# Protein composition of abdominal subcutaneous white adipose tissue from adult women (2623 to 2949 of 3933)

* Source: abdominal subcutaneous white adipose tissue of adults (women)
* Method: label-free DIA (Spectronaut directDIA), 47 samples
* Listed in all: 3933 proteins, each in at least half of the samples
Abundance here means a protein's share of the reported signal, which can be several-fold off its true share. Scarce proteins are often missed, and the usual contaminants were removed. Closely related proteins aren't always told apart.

2623. GBP1 [P32455]  23 ppm, seen in 46 of 47
2624. OGFR [Q9NZT2]  23 ppm, seen in 44 of 47
2625. ZFPL1 [O95159]  23 ppm, seen in 41 of 47
2626. CAPRIN1 [Q14444]  23 ppm, seen in 46 of 47
2627. WDR91 [A4D1P6]  23 ppm, seen in 45 of 47
2628. DHTKD1 [Q96HY7]  23 ppm
2629. GATD1 [Q8NB37]  23 ppm, seen in 45 of 47
2630. GNPDA1 [P46926]  23 ppm
2631. PIN4 [Q9Y237]  23 ppm, seen in 46 of 47
2632. ABI1 [Q8IZP0]  23 ppm
2633. ARRB1 [P49407]  23 ppm, seen in 46 of 47
2634. SNAP29 [O95721]  23 ppm
2635. OPTN [Q96CV9]  23 ppm
2636. LOXL1 [Q08397]  23 ppm, seen in 43 of 47
2637. VPS53 [Q5VIR6]  23 ppm, seen in 42 of 47
2638. FRMD8 [Q9BZ67]  23 ppm, seen in 33 of 47
2639. DNAJC19 [Q96DA6]  23 ppm, seen in 44 of 47
2640. VPS8 [Q8N3P4]  23 ppm, seen in 45 of 47
2641. ITM2B [Q9Y287]  23 ppm
2642. PFN2 [P35080]  22 ppm, seen in 45 of 47
2643. MYO1D [O94832]  22 ppm
2644. AMDHD2 [Q9Y303]  22 ppm, seen in 39 of 47
2645. NRCAM [Q92823]  22 ppm, seen in 39 of 47
2646. DDX6 [P26196]  22 ppm, seen in 46 of 47
2647. SNX27 [Q96L92]  22 ppm, seen in 45 of 47
2648. NAA20 [P61599]  22 ppm, seen in 40 of 47
2649. POLR2B [P30876]  22 ppm, seen in 46 of 47
2650. MRPL37 [Q9BZE1]  22 ppm, seen in 46 of 47
2651. NCK1 [P16333]  22 ppm
2652. FAM162B [Q5T6X4]  22 ppm, seen in 42 of 47
2653. PRRC2C [Q9Y520]  22 ppm, seen in 46 of 47
2654. BPNT2 [Q9NX62]  22 ppm
2655. MTDH [Q86UE4]  22 ppm, seen in 46 of 47
2656. LGALS12 [Q96DT0]  22 ppm, seen in 36 of 47
2657. VARS1 [P26640]  22 ppm, seen in 46 of 47
2658. SDCBP [O00560]  22 ppm, seen in 46 of 47
2659. RPL13A [P40429]  22 ppm, seen in 44 of 47
2660. PDCD11 [Q14690]  22 ppm
2661. SMG1 [Q96Q15]  22 ppm, seen in 43 of 47
2662. PDS5A [Q29RF7]  22 ppm, seen in 44 of 47
2663. RDH13 [Q8NBN7]  22 ppm
2664. CLDN5 [D3DX19]  22 ppm
2665. CPN2 [P22792]  22 ppm
2666. HSPBP1 [Q9NZL4]  22 ppm, seen in 44 of 47
2667. TOMM40L [Q969M1]  22 ppm, seen in 37 of 47
2668. MAP1S [Q66K74]  22 ppm, seen in 46 of 47
2669. SEPTIN4 [O43236]  22 ppm, seen in 46 of 47
2670. NUP85 [Q9BW27]  22 ppm
2671. UBL3 [O95164]  22 ppm
2672. MRPL9 [Q9BYD2]  22 ppm, seen in 46 of 47
2673. RPS27 [P42677]  22 ppm, seen in 46 of 47
2674. MAP3K20 [Q9NYL2]  22 ppm, seen in 46 of 47
2675. NRBP2 [Q9NSY0]  22 ppm
2676. ATL2 [Q8NHH9]  22 ppm, seen in 45 of 47
2677. CCZ1B/CCZ1 [P86790]  22 ppm, seen in 46 of 47
2678. SLC27A3 [Q5K4L6]  22 ppm
2679. CPPED1 [Q9BRF8]  22 ppm
2680. MTMR12 [Q9C0I1]  22 ppm
2681. EMC8 [O43402]  22 ppm, seen in 43 of 47
2682. EIF1AY/EIF1AX [O14602]  22 ppm, seen in 38 of 47
2683. ATG7 [O95352]  22 ppm
2684. BTN2A1 [Q7KYR7]  22 ppm, seen in 37 of 47
2685. MMAA [Q8IVH4]  22 ppm, seen in 43 of 47
2686. CHERP [Q8IWX8]  22 ppm, seen in 46 of 47
2687. LIMCH1 [Q9UPQ0]  22 ppm
2688. PPP4R1 [Q8TF05]  22 ppm, seen in 40 of 47
2689. PEF1 [Q9UBV8]  22 ppm, seen in 43 of 47
2690. GDI1 [P31150]  22 ppm
2691. RASA3 [Q14644]  22 ppm
2692. CLIC5 [Q9NZA1]  22 ppm
2693. FUNDC2 [Q9BWH2]  22 ppm
2694. CTDSPL2 [Q05D32]  21 ppm, seen in 37 of 47
2695. FGD5 [Q6ZNL6]  21 ppm, seen in 46 of 47
2696. SHC1 [P29353]  21 ppm, seen in 43 of 47
2697. TMEM30A [Q9NV96]  21 ppm
2698. CTPS1 [P17812]  21 ppm
2699. DENND10P1/DENND10 [Q6NSW5]  21 ppm, seen in 45 of 47
2700. FUCA2 [Q9BTY2]  21 ppm, seen in 43 of 47
2701. NDUFB10 [O96000]  21 ppm, seen in 46 of 47
2702. PTPN9 [P43378]  21 ppm, seen in 45 of 47
2703. SMAD3/SMAD2 [P84022]  21 ppm, seen in 45 of 47
2704. RABGAP1 [Q9Y3P9]  21 ppm, seen in 46 of 47
2705. CUL5 [Q93034]  21 ppm
2706. HCAR3 [P49019]  21 ppm, seen in 46 of 47
2707. CD14 [P08571]  21 ppm, seen in 42 of 47
2708. PPOX [P50336]  21 ppm, seen in 46 of 47
2709. IGHV3-38 [A0A0C4DH36]  21 ppm, seen in 37 of 47
2710. IDUA [P35475]  21 ppm, seen in 43 of 47
2711. PAPLN [O95428]  21 ppm
2712. GIMAP8 [Q8ND71]  21 ppm, seen in 45 of 47
2713. PPP3CC [P48454]  21 ppm
2714. MAP7D1 [Q3KQU3]  21 ppm
2715. C9 [P02748]  21 ppm, seen in 40 of 47
2716. MRPL44 [Q9H9J2]  21 ppm, seen in 34 of 47
2717. HSDL1 [Q3SXM5]  21 ppm
2718. PTCD3 [Q96EY7]  21 ppm
2719. FAM180B [Q6P0A1]  21 ppm
2720. PABPC4 [Q13310]  21 ppm
2721. PIP4K2C [Q8TBX8]  21 ppm
2722. TARS1 [P26639]  21 ppm
2723. M6PR [P20645]  21 ppm, seen in 44 of 47
2724. DNASE1L1 [P49184]  21 ppm
2725. NUCB2 [P80303]  21 ppm
2726. AHCYL1 [O43865]  21 ppm, seen in 44 of 47
2727. ARAF [P10398]  21 ppm, seen in 32 of 47
2728. BLMH [Q13867]  21 ppm
2729. CALCOCO1 [F8VPN1]  21 ppm, seen in 34 of 47
2730. PPM1A [P35813]  21 ppm
2731. API5 [Q9BZZ5]  21 ppm, seen in 41 of 47
2732. PID1 [Q7Z2X4]  21 ppm, seen in 46 of 47
2733. SMAP1 [Q8IYB5]  21 ppm, seen in 44 of 47
2734. FUBP1 [Q96AE4]  21 ppm, seen in 45 of 47
2735. TBXAS1 [P24557]  21 ppm, seen in 46 of 47
2736. RPL31 [P62899]  21 ppm, seen in 41 of 47
2737. EPHB2 [P29323]  21 ppm, seen in 45 of 47
2738. SRP14 [P37108]  21 ppm
2739. CAMK1D [Q8IU85]  21 ppm
2740. TNFAIP2 [Q03169]  21 ppm, seen in 44 of 47
2741. MNDA [P41218]  21 ppm, seen in 45 of 47
2742. XPO4 [Q9C0E2]  21 ppm
2743. NUDT12 [Q9BQG2]  21 ppm
2744. HAT1 [O14929]  21 ppm, seen in 44 of 47
2745. DIABLO [Q9NR28]  21 ppm, seen in 46 of 47
2746. SRA1 [Q9HD15]  21 ppm, seen in 28 of 47
2747. VASN [Q6EMK4]  21 ppm, seen in 41 of 47
2748. BTNL9 [Q6UXG8]  21 ppm
2749. VPS11 [Q9H270]  21 ppm
2750. SLC25A13 [Q9UJS0]  21 ppm
2751. ROCK1 [Q13464]  21 ppm
2752. NAA10 [P41227]  21 ppm, seen in 46 of 47
2753. RASGRF2 [O14827]  20 ppm, seen in 44 of 47
2754. RAB20 [Q9NX57]  20 ppm, seen in 35 of 47
2755. RUSF1 [Q96GQ5]  20 ppm
2756. PIK3C2A [O00443]  20 ppm, seen in 39 of 47
2757. ICAM1 [P05362]  20 ppm, seen in 32 of 47
2758. HLA-DQB1 [P01920]  20 ppm, seen in 41 of 47
2759. UFSP2 [Q9NUQ7]  20 ppm, seen in 38 of 47
2760. HDAC1 [Q13547]  20 ppm
2761. ABCC6 [O95255]  20 ppm, seen in 30 of 47
2762. WASL [O00401]  20 ppm, seen in 40 of 47
2763. TRAPPC8 [Q9Y2L5]  20 ppm
2764. ENDOG [Q14249]  20 ppm, seen in 38 of 47
2765. ACSF3 [Q4G176]  20 ppm
2766. DENR [O43583]  20 ppm
2767. SARS2 [Q9NP81]  20 ppm
2768. COG1 [Q8WTW3]  20 ppm, seen in 44 of 47
2769. STX12 [Q86Y82]  20 ppm, seen in 45 of 47
2770. ECM1 [Q16610]  20 ppm, seen in 44 of 47
2771. CORO1C [Q9ULV4]  20 ppm
2772. UBL4A [P11441]  20 ppm, seen in 46 of 47
2773. PGS1 [Q32NB8]  20 ppm, seen in 43 of 47
2774. ARMC10 [Q8N2F6]  20 ppm, seen in 46 of 47
2775. SMYD5 [Q6GMV2]  20 ppm, seen in 40 of 47
2776. DCAF6 [Q58WW2]  20 ppm, seen in 46 of 47
2777. RO60 [P10155]  20 ppm
2778. PEAK1 [Q9H792]  20 ppm
2779. MRE11 [P49959]  20 ppm, seen in 43 of 47
2780. RELCH [Q9P260]  20 ppm
2781. CST3 [P01034]  20 ppm, seen in 37 of 47
2782. VIPAS39 [Q9H9C1]  20 ppm, seen in 45 of 47
2783. FXR1 [P51114]  20 ppm
2784. PXN [P49023]  20 ppm
2785. TNC [P24821]  20 ppm, seen in 44 of 47
2786. LRATD2 [Q96KN1]  20 ppm, seen in 43 of 47
2787. MRPL48 [Q96GC5]  20 ppm, seen in 44 of 47
2788. STK24 [Q9Y6E0]  20 ppm
2789. DRG2 [P55039]  20 ppm
2790. HDDC3 [Q8N4P3]  20 ppm
2791. NLN [Q9BYT8]  20 ppm, seen in 44 of 47
2792. TMPO [P42167]  20 ppm
2793. AHCTF1 [Q8WYP5]  20 ppm, seen in 43 of 47
2794. MRPL46 [Q9H2W6]  20 ppm, seen in 44 of 47
2795. NFKB2 [Q00653]  20 ppm, seen in 44 of 47
2796. FKBP9 [O95302]  20 ppm, seen in 45 of 47
2797. CLASP2 [O75122]  20 ppm, seen in 46 of 47
2798. STAG2 [Q8N3U4]  20 ppm
2799. PLCL1 [Q15111]  20 ppm, seen in 44 of 47
2800. DBN1 [Q16643]  20 ppm
2801. TNFAIP8 [O95379]  20 ppm, seen in 45 of 47
2802. RALY [Q9UKM9]  20 ppm, seen in 46 of 47
2803. CDK5RAP3 [Q96JB5]  19 ppm
2804. ABCA1 [O95477]  19 ppm, seen in 44 of 47
2805. GATB [O75879]  19 ppm, seen in 43 of 47
2806. HSPE1-MOB4 [S4R3N1]  19 ppm, seen in 41 of 47
2807. NEXN [Q0ZGT2]  19 ppm
2808. NLRX1 [Q86UT6]  19 ppm
2809. PNPLA6 [Q8IY17]  19 ppm
2810. ENSG00000262660 [B4DLN1]  19 ppm, seen in 45 of 47
2811. RPS11 [P62280]  19 ppm, seen in 42 of 47
2812. CORO7 [P57737]  19 ppm
2813. MATN2 [O00339]  19 ppm
2814. STRN4 [Q9NRL3]  19 ppm
2815. LGALS8 [O00214]  19 ppm, seen in 45 of 47
2816. APBB2 [Q92870]  19 ppm, seen in 46 of 47
2817. PTPN1 [P18031]  19 ppm
2818. OGA [O60502]  19 ppm, seen in 46 of 47
2819. H3-3A [P84243]  19 ppm
2820. ORMDL2 [Q53FV1]  19 ppm, seen in 46 of 47
2821. SEC11A [P67812]  19 ppm, seen in 46 of 47
2822. RDH11 [Q8TC12]  19 ppm
2823. LLGL1 [Q15334]  19 ppm, seen in 46 of 47
2824. RHOT2 [Q8IXI1]  19 ppm, seen in 45 of 47
2825. OTUD4 [Q01804]  19 ppm, seen in 44 of 47
2826. CCDC51 [Q96ER9]  19 ppm
2827. PSIP1 [O75475]  19 ppm, seen in 46 of 47
2828. GRAMD4 [Q6IC98]  19 ppm, seen in 46 of 47
2829. MGAT1 [P26572]  19 ppm, seen in 44 of 47
2830. RASAL2 [Q9UJF2]  19 ppm, seen in 35 of 47
2831. OGFRL1 [A0A3B3IRI0]  19 ppm
2832. FLII [Q13045]  19 ppm
2833. GBF1 [Q92538]  19 ppm
2834. TOR1A [O14656]  19 ppm, seen in 43 of 47
2835. BIN2 [Q9UBW5]  19 ppm
2836. CMTR1 [Q8N1G2]  19 ppm, seen in 37 of 47
2837. VPS26B [Q4G0F5]  19 ppm
2838. PIGS [Q96S52]  19 ppm, seen in 41 of 47
2839. ZC3HC1 [Q86WB0]  19 ppm, seen in 46 of 47
2840. RECQL [P46063]  19 ppm
2841. KEL [P23276]  19 ppm, seen in 42 of 47
2842. ARL6 [Q9H0F7]  19 ppm, seen in 42 of 47
2843. ACTR10 [Q9NZ32]  19 ppm, seen in 45 of 47
2844. GBA1 [P04062]  19 ppm, seen in 35 of 47
2845. UNC13D [Q70J99]  19 ppm, seen in 44 of 47
2846. MYBBP1A [Q9BQG0]  19 ppm, seen in 42 of 47
2847. BLTP2 [Q14667]  19 ppm
2848. TIMM9 [Q9Y5J7]  19 ppm, seen in 44 of 47
2849. HDLBP [Q00341]  19 ppm, seen in 45 of 47
2850. HK3 [P52790]  19 ppm
2851. DHRS7B [Q6IAN0]  19 ppm, seen in 45 of 47
2852. ALDH1A2 [O94788]  19 ppm, seen in 38 of 47
2853. LTBP1 [Q14766]  19 ppm
2854. CALM1/CALM2/CALM3 [P0DP23]  19 ppm, seen in 46 of 47
2855. SUMF1 [Q8NBK3]  19 ppm, seen in 36 of 47
2856. RAB9A [P51151]  19 ppm, seen in 32 of 47
2857. DNAJB12 [Q9NXW2]  19 ppm, seen in 44 of 47
2858. NPC1 [O15118]  19 ppm, seen in 40 of 47
2859. HS1BP3 [Q53T59]  19 ppm, seen in 44 of 47
2860. CTPS2 [Q9NRF8]  19 ppm
2861. AP1G1 [O43747]  18 ppm, seen in 45 of 47
2862. TSR1 [Q2NL82]  18 ppm, seen in 36 of 47
2863. RPA1 [P27694]  18 ppm, seen in 43 of 47
2864. VPS36 [Q86VN1]  18 ppm
2865. TRAPPC9 [Q96Q05]  18 ppm
2866. COBLL1 [Q53SF7]  18 ppm, seen in 46 of 47
2867. NMNAT3 [Q96T66]  18 ppm
2868. ENOSF1 [Q7L5Y1]  18 ppm, seen in 42 of 47
2869. BOLA1 [Q9Y3E2]  18 ppm, seen in 46 of 47
2870. FTO [Q9C0B1]  18 ppm
2871. PLPP1 [O14494]  18 ppm, seen in 45 of 47
2872. CASP7 [P55210]  18 ppm
2873. YARS1 [P54577]  18 ppm
2874. GALK2 [Q01415]  18 ppm
2875. TIGAR [Q9NQ88]  18 ppm, seen in 46 of 47
2876. TBC1D2B [Q9UPU7]  18 ppm, seen in 39 of 47
2877. RHOG [P84095]  18 ppm, seen in 44 of 47
2878. NELFB [Q8WX92]  18 ppm, seen in 46 of 47
2879. FUT8 [Q9BYC5]  18 ppm, seen in 46 of 47
2880. GOLIM4 [O00461]  18 ppm, seen in 45 of 47
2881. RNF214 [Q8ND24]  18 ppm, seen in 45 of 47
2882. DDX24 [Q9GZR7]  18 ppm, seen in 46 of 47
2883. SIRPA [P78324]  18 ppm
2884. MACROD1 [Q9BQ69]  18 ppm
2885. KIF13A [Q9H1H9]  18 ppm, seen in 32 of 47
2886. BABAM2 [Q9NXR7]  18 ppm, seen in 45 of 47
2887. MVK [Q03426]  18 ppm
2888. ABHD6 [Q9BV23]  18 ppm, seen in 43 of 47
2889. COLEC12 [Q5KU26]  18 ppm, seen in 40 of 47
2890. ALG14 [Q96F25]  18 ppm, seen in 29 of 47
2891. HPR [P00739]  18 ppm
2892. TIPRL [O75663]  18 ppm, seen in 46 of 47
2893. ASL [P04424]  18 ppm, seen in 46 of 47
2894. USP7 [Q93009]  18 ppm
2895. PDSS2 [Q86YH6]  18 ppm, seen in 46 of 47
2896. GOLGA2 [Q08379]  18 ppm
2897. ACBD3 [Q9H3P7]  18 ppm
2898. TOR3A [Q9H497]  18 ppm, seen in 45 of 47
2899. INTS3 [Q68E01]  18 ppm, seen in 42 of 47
2900. PDIA5 [Q14554]  18 ppm
2901. GAS2L1 [Q99501]  18 ppm, seen in 44 of 47
2902. BRCC3 [P46736]  18 ppm
2903. PRPSAP1 [Q14558]  18 ppm
2904. FOXK1 [P85037]  18 ppm, seen in 45 of 47
2905. AGO2 [Q9UKV8]  18 ppm
2906. PTGFRN [Q9P2B2]  18 ppm, seen in 46 of 47
2907. TGFB1I1 [O43294]  18 ppm, seen in 46 of 47
2908. SNRNP200 [O75643]  18 ppm
2909. NCOA7 [Q8NI08]  18 ppm, seen in 24 of 47
2910. PPP1CB [P62140]  18 ppm, seen in 46 of 47
2911. COPS7A [Q9UBW8]  18 ppm, seen in 46 of 47
2912. IFIT3 [O14879]  18 ppm, seen in 43 of 47
2913. MAN1B1 [Q9UKM7]  18 ppm, seen in 41 of 47
2914. AACS [Q86V21]  18 ppm, seen in 35 of 47
2915. KIF1B [O60333]  18 ppm, seen in 36 of 47
2916. RSL1D1 [O76021]  18 ppm, seen in 41 of 47
2917. FMO3 [P31513]  18 ppm
2918. DENND4C [Q5VZ89]  18 ppm, seen in 39 of 47
2919. ISYNA1 [Q9NPH2]  18 ppm, seen in 46 of 47
2920. MCAT [Q8IVS2]  18 ppm
2921. RBMS1/RBMS2 [P29558]  18 ppm, seen in 42 of 47
2922. SERBP1 [Q8NC51]  18 ppm
2923. GAK [O14976]  18 ppm, seen in 46 of 47
2924. FN3KRP [Q9HA64]  18 ppm
2925. DKC1 [O60832]  18 ppm
2926. TMOD1 [P28289]  18 ppm
2927. MRPS16 [Q9Y3D3]  18 ppm, seen in 40 of 47
2928. NDUFB3 [O43676]  18 ppm, seen in 44 of 47
2929. SCRN1 [Q12765]  18 ppm, seen in 40 of 47
2930. RAB11FIP5 [Q9BXF6]  17 ppm, seen in 45 of 47
2931. FGF2 [P09038]  17 ppm, seen in 34 of 47
2932. CPNE2 [Q96FN4]  17 ppm
2933. C2CD2L [O14523]  17 ppm
2934. SLMAP [Q14BN4]  17 ppm, seen in 45 of 47
2935. FAM91A1 [Q658Y4]  17 ppm, seen in 30 of 47
2936. OS9 [Q13438]  17 ppm, seen in 45 of 47
2937. GOSR1 [O95249]  17 ppm, seen in 42 of 47
2938. NGLY1 [Q96IV0]  17 ppm, seen in 45 of 47
2939. TRAPPC12 [Q8WVT3]  17 ppm, seen in 46 of 47
2940. SEMA3C [Q99985]  17 ppm, seen in 44 of 47
2941. SCAF4 [O95104]  17 ppm, seen in 45 of 47
2942. PCDH18 [Q9HCL0]  17 ppm, seen in 46 of 47
2943. RTN1 [Q16799]  17 ppm
2944. DHCR24 [Q15392]  17 ppm, seen in 36 of 47
2945. EFR3A [Q14156]  17 ppm
2946. CSNK1A1/CSNK1A1L [P48729]  17 ppm
2947. SMARCA2 [P51531]  17 ppm, seen in 46 of 47
2948. F13B [P05160]  17 ppm
2949. UBE2K [P61086]  17 ppm, seen in 43 of 47